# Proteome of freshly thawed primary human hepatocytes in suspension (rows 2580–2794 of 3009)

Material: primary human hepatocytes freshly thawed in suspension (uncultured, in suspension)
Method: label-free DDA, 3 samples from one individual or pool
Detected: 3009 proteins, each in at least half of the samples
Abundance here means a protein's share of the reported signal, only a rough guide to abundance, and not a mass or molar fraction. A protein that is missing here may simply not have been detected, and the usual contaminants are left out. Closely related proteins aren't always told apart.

Microtubule-associated protein RP/EB family member 2 (MAPRE2): 15 ppm; Ataxin-2-like protein (ATXN2L): 15 ppm; WD repeat-containing protein 11 (WDR11): 15 ppm; Oligoribonuclease, mitochondrial (REXO2): 15 ppm; Endoplasmic reticulum junction formation protein lunapark (LNPK): 15 ppm; Protein EFR3 homolog A (EFR3A): 15 ppm; DnaJ homolog subfamily B member 12 (DNAJB12): 15 ppm; Serine/threonine-protein kinase Nek9 (NEK9): 15 ppm; Rab3 GTPase-activating protein non-catalytic subunit (RAB3GAP2): 15 ppm; Cleavage and polyadenylation specificity factor subunit 2 (CPSF2): 15 ppm; AP-3 complex subunit mu-1 (AP3M1): 15 ppm; Cleavage stimulation factor subunit 2 (CSTF2): 15 ppm; BTB/POZ domain-containing protein KCTD21 (KCTD21): 15 ppm; Dysferlin (DYSF): 15 ppm; mRNA export factor RAE1 (RAE1): 15 ppm; Exosome RNA helicase MTR4 (MTREX): 15 ppm; DNA-directed RNA polymerases I, II, and III subunit RPABC1 (POLR2E): 15 ppm; RWD domain-containing protein 1 (RWDD1): 15 ppm; Large ribosomal subunit protein uL16m (MRPL16): 15 ppm; Vimentin (VIM): 15 ppm.
Beta-catenin-like protein 1 (CTNNBL1): 15 ppm; Elongation factor-like GTPase 1 (EFL1): 15 ppm; Collagen alpha-1(XVIII) chain (COL18A1): 15 ppm; ATP-dependent RNA helicase DHX30 (DHX30): 15 ppm; Plasminogen activator inhibitor 1 (SERPINE1): 15 ppm; Collagen alpha-3(VI) chain (COL6A3): 15 ppm; Nucleoporin SEH1 (SEH1L): 15 ppm; Band 4.1-like protein 5 (EPB41L5): 15 ppm; F-box only protein 6 (FBXO6): 15 ppm; Alpha-ketoglutarate-dependent dioxygenase FTO (FTO): 15 ppm; Programmed cell death protein 10 (PDCD10): 15 ppm; E3 ubiquitin-protein ligase CHIP (STUB1): 15 ppm; Activating signal cointegrator 1 complex subunit 3 (ASCC3): 15 ppm; Transcription elongation factor A protein 3 (TCEA3): 15 ppm; Protein PML (PML): 15 ppm; Opioid growth factor receptor (OGFR): 15 ppm; Tryptophan--tRNA ligase, mitochondrial (WARS2): 15 ppm; Protein Hook homolog 1 (HOOK1): 15 ppm; Protein lin-7 homolog A (LIN7A): 15 ppm; Synaptosomal-associated protein 23 (SNAP23): 15 ppm.
28S rRNA (cytosine(4447)-C(5))-methyltransferase (NOP2): 15 ppm; Cullin-4A (CUL4A): 15 ppm; Tapasin-related protein (TAPBPL): 15 ppm; ATP-binding cassette sub-family B member 10, mitochondrial (ABCB10): 15 ppm; Mannosyl-oligosaccharide 1,2-alpha-mannosidase IA (MAN1A1): 15 ppm; Trans-Golgi network integral membrane protein 2 (TGOLN2): 15 ppm; Surfeit locus protein 1 (SURF1): 15 ppm; GTP-binding protein 4 (GTPBP4): 14 ppm; Small ribosomal subunit protein mS35 (MRPS35): 14 ppm; SH2 domain-containing protein 4A (SH2D4A): 14 ppm; Nuclear factor NF-kappa-B p105 subunit (NFKB1): 14 ppm; Armadillo repeat-containing protein 1 (ARMC1): 14 ppm; Nucleolar transcription factor 1 (UBTF): 14 ppm; Isobutyryl-CoA dehydrogenase, mitochondrial (ACAD8): 14 ppm; Developmentally-regulated GTP-binding protein 2 (DRG2): 14 ppm; Hepatocyte nuclear factor 4-alpha (HNF4A): 14 ppm; Utrophin (UTRN): 14 ppm; FHF complex subunit HOOK interacting protein 2A (FHIP2A): 14 ppm; Large ribosomal subunit protein mL37 (MRPL37): 14 ppm; Cytoplasmic dynein 1 light intermediate chain 2 (DYNC1LI2): 14 ppm.
Large ribosomal subunit protein mL53 (MRPL53): 14 ppm; Nuclear pore complex protein Nup205 (NUP205): 14 ppm; Zinc finger RNA-binding protein (ZFR): 14 ppm; Tyrosine-protein kinase CSK (CSK): 14 ppm; Mitochondrial import inner membrane translocase subunit Tim8 B (TIMM8B): 14 ppm; COP9 signalosome complex subunit 6 (COPS6): 14 ppm; Small ribosomal subunit protein uS10m (MRPS10): 14 ppm; Interferon-induced protein with tetratricopeptide repeats 3 (IFIT3): 14 ppm; Cytochrome P450 2J2 (CYP2J2): 14 ppm; SLC35A4 upstream open reading frame protein (SLC35A4): 14 ppm; DENN domain-containing protein 10 (DENND10/DENND10P1): 14 ppm; Proteasome activator complex subunit 3 (PSME3): 14 ppm; Epidermal growth factor receptor substrate 15 (EPS15): 14 ppm; Probable proline--tRNA ligase, mitochondrial (PARS2): 14 ppm; Hexokinase HKDC1 (HKDC1): 14 ppm; LYR motif-containing protein 4 (LYRM4): 14 ppm; Interferon-induced GTP-binding protein Mx1 (MX1): 14 ppm; Calcium/calmodulin-dependent protein kinase type II subunit beta (CAMK2B): 14 ppm; Protein FAM185A (FAM185A): 14 ppm; V-type proton ATPase 116 kDa subunit a 1 (ATP6V0A1): 14 ppm.
Large ribosomal subunit protein bL21m (MRPL21): 14 ppm; RNA cytidine acetyltransferase (NAT10): 14 ppm; Trans-3-hydroxy-L-proline dehydratase (L3HYPDH): 14 ppm; Shiftless antiviral inhibitor of ribosomal frameshifting protein (SHFL): 14 ppm; Transmembrane anterior posterior transformation protein 1 homolog (TAPT1): 14 ppm; THUMP domain-containing protein 1 (THUMPD1): 14 ppm; Claudin-1 (CLDN1): 14 ppm; WASH complex subunit 2C (WASHC2C/WASHC2A): 14 ppm; Alpha-1,6-mannosyl-glycoprotein 2-beta-N-acetylglucosaminyltransferase (MGAT2): 14 ppm; BAR/IMD domain-containing adapter protein 2-like 1 (BAIAP2L1): 14 ppm; Microtubule-associated protein 1S (MAP1S): 14 ppm; Intraflagellar transport protein 27 homolog (IFT27): 14 ppm; Ras-related protein Rab-35 (RAB35): 14 ppm; Dual specificity mitogen-activated protein kinase kinase 2 (MAP2K2): 14 ppm; Serpin A11 (SERPINA11): 14 ppm; E3 ubiquitin-protein ligase HECTD1 (HECTD1): 14 ppm; 1-acyl-sn-glycerol-3-phosphate acyltransferase epsilon (AGPAT5): 14 ppm; Methionine--tRNA ligase, mitochondrial (MARS2): 14 ppm; Vacuolar protein sorting-associated protein 26C (VPS26C): 14 ppm; Ran GTPase-activating protein 1 (RANGAP1): 14 ppm.
ATP-dependent RNA helicase DDX18 (DDX18): 14 ppm; ATP-dependent RNA helicase SUPV3L1, mitochondrial (SUPV3L1): 14 ppm; Ferroptosis suppressor protein 1 (AIFM2): 14 ppm; Neuroplastin (NPTN): 13 ppm; Armadillo repeat-containing X-linked protein 3 (ARMCX3): 13 ppm; Phosphoinositide 3-kinase regulatory subunit 4 (PIK3R4): 13 ppm; DNA repair protein RAD50 (RAD50): 13 ppm; HEAT repeat-containing protein 1 (HEATR1): 13 ppm; Unconventional myosin-Id (MYO1D): 13 ppm; Anoctamin-1 (ANO1): 13 ppm; Complement C1r subcomponent (C1R): 13 ppm; ATP-binding cassette sub-family F member 3 (ABCF3): 13 ppm; Protein FAM8A1 (FAM8A1): 13 ppm; Ribosomal protein uL30-like (RPL7L1): 13 ppm; Tumor necrosis factor receptor superfamily member 6 (FAS): 13 ppm; Leucine--tRNA ligase, mitochondrial (LARS2): 13 ppm; Transmembrane 9 superfamily member 1 (TM9SF1): 13 ppm; Tensin-3 (TNS3): 13 ppm; Core histone macro-H2A.2 (MACROH2A2): 13 ppm; Arfaptin-1 (ARFIP1): 13 ppm.
Elongator complex protein 2 (ELP2): 13 ppm; Protein arginine methyltransferase NDUFAF7, mitochondrial (NDUFAF7): 13 ppm; Glycerol kinase 2 (GK2): 13 ppm; E3 ubiquitin-protein ligase Itchy homolog (ITCH): 13 ppm; EKC/KEOPS complex subunit LAGE3 (LAGE3): 13 ppm; Small ribosomal subunit protein mS34 (MRPS34): 13 ppm; B-cell receptor-associated protein 29 (BCAP29): 13 ppm; Procollagen-lysine,2-oxoglutarate 5-dioxygenase 1 (PLOD1): 13 ppm; Plastin-2 (LCP1): 13 ppm; Atlastin-2 (ATL2): 13 ppm; Platelet-activating factor acetylhydrolase 2, cytoplasmic (PAFAH2): 13 ppm; Importin-8 (IPO8): 13 ppm; Dynactin subunit 4 (DCTN4): 13 ppm; Protein phosphatase 1G (PPM1G): 13 ppm; KN motif and ankyrin repeat domain-containing protein 1 (KANK1): 13 ppm; Protein FAM136A (FAM136A): 13 ppm; Dimethyladenosine transferase 2, mitochondrial (TFB2M): 13 ppm; GDP-mannose 4,6 dehydratase (GMDS): 13 ppm; Plexin-B2 (PLXNB2): 13 ppm; Oxysterol-binding protein-related protein 9 (OSBPL9): 13 ppm.
DnaJ homolog subfamily C member 13 (DNAJC13): 12 ppm; Thymocyte nuclear protein 1 (THYN1): 12 ppm; Methionine aminopeptidase 1 (METAP1): 12 ppm; HCLS1-associated protein X-1 (HAX1): 12 ppm; Pre-mRNA-processing factor 6 (PRPF6): 12 ppm; Ubiquitin carboxyl-terminal hydrolase 47 (USP47): 12 ppm; Sorting nexin-18 (SNX18): 12 ppm; Prostaglandin F2 receptor negative regulator (PTGFRN): 12 ppm; Guanine nucleotide-binding protein G(i) subunit alpha-1 (GNAI1): 12 ppm; Serine/arginine repetitive matrix protein 1 (SRRM1): 12 ppm; ADP-ribosylation factor GTPase-activating protein 3 (ARFGAP3): 12 ppm; N-alpha-acetyltransferase 50 (NAA50): 12 ppm; Protein XRP2 (RP2): 12 ppm; Protein FAM3C (FAM3C): 12 ppm; Arylsulfatase A (ARSA): 12 ppm; Phosphatidylinositol 5-phosphate 4-kinase type-2 gamma (PIP4K2C): 12 ppm; Coatomer subunit zeta-2 (COPZ2): 12 ppm; Annexin A1 (ANXA1): 12 ppm; Transmembrane protein 160 (TMEM160): 12 ppm; Chromodomain-helicase-DNA-binding protein 4 (CHD4): 12 ppm.
Cation-independent mannose-6-phosphate receptor (IGF2R): 12 ppm; Vacuolar protein sorting-associated protein 45 (VPS45): 12 ppm; Exosome complex component RRP45 (EXOSC9): 12 ppm; Spliceosome associated factor 3, U4/U6 recycling protein (SART3): 12 ppm; Glycerol-3-phosphate dehydrogenase, mitochondrial (GPD2): 12 ppm; RAC-alpha serine/threonine-protein kinase (AKT1): 12 ppm; E3 ubiquitin-protein ligase synoviolin (SYVN1): 12 ppm; Ribosome biogenesis protein BRX1 homolog (BRIX1): 12 ppm; PALM2-AKAP2 fusion protein (PALM2AKAP2): 12 ppm; Secretory carrier-associated membrane protein 3 (SCAMP3): 12 ppm; NADPH-dependent 3-demethoxyubiquinone 3-hydroxylase, mitochondrial (COQ7): 12 ppm; ER membrane protein complex subunit 2 (EMC2): 12 ppm; Interferon-inducible double-stranded RNA-dependent protein kinase activator A (PRKRA): 12 ppm; Max-like protein X (MLX): 12 ppm; Multifunctional procollagen lysine hydroxylase and glycosyltransferase LH3 (PLOD3): 12 ppm; NudC domain-containing protein 2 (NUDCD2): 12 ppm; Ras-related GTP-binding protein A (RRAGA/RRAGB): 12 ppm; BAG family molecular chaperone regulator 3 (BAG3): 12 ppm; Nuclear cap-binding protein subunit 1 (NCBP1): 12 ppm; Zinc transporter 7 (SLC30A7): 11 ppm.
Beta-1,4-galactosyltransferase 1 (B4GALT1): 11 ppm; Nondiscriminating glutamyl-tRNA synthetase EARS2, mitochondrial (EARS2): 11 ppm; Thyroid receptor-interacting protein 6 (TRIP6): 11 ppm; Complement C2 (C2): 11 ppm; Small ribosomal subunit protein uS5m (MRPS5): 11 ppm; Regulator of nonsense transcripts 2 (UPF2): 11 ppm; Small ribosomal subunit protein uS7m (MRPS7): 11 ppm; F-box-like/WD repeat-containing protein TBL1XR1 (TBL1XR1): 11 ppm; Proteasome activator complex subunit 4 (PSME4): 11 ppm; Endoplasmic reticulum lectin 1 (ERLEC1): 11 ppm; PRKC apoptosis WT1 regulator protein (PAWR): 11 ppm; Multifunctional protein CAD (CAD): 11 ppm; Paxillin (PXN): 11 ppm; Coiled-coil domain-containing protein 124 (CCDC124): 11 ppm; DCC-interacting protein 13-alpha (APPL1): 11 ppm; Glutathione S-transferase A4 (GSTA4): 11 ppm; Pigment epithelium-derived factor (SERPINF1): 11 ppm; Septin-6 (SEPTIN6): 11 ppm; Nucleoporin p54 (NUP54): 11 ppm; Torsin-1A (TOR1A): 11 ppm.
Cathepsin S (CTSS): 11 ppm; Ceramide transfer protein (CERT1): 11 ppm; Peroxisomal membrane protein PEX16 (PEX16): 11 ppm; Vitamin K-dependent protein C (PROC): 11 ppm; Sequestosome-1 (SQSTM1): 11 ppm; Ultra-long-chain fatty acid omega-hydroxylase (CYP4F22): 11 ppm; Sickle tail protein homolog (KIAA1217): 11 ppm; RNA-binding protein with serine-rich domain 1 (RNPS1): 11 ppm; Rab3 GTPase-activating protein catalytic subunit (RAB3GAP1): 11 ppm; Protein SON (SON): 11 ppm; EH domain-binding protein 1 (EHBP1): 11 ppm; Plakophilin-4 (PKP4): 11 ppm; Exosome complex exonuclease RRP44 (DIS3): 11 ppm; Inositol-tetrakisphosphate 1-kinase (ITPK1): 11 ppm; Acyl-CoA 6-desaturase (FADS2): 11 ppm.